== Danio rerio ifrd2 – Interferon-related developmental regulator 2 ==

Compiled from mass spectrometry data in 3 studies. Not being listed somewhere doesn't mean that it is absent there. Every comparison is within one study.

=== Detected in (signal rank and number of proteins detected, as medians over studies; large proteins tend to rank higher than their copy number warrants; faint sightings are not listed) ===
- PAC2 cells; no. 2400 of 6400 (1 study)
- liver; no. 3000 of 5200 (1 study)
- larval trunk; no. 3900 of 6800 (1 study)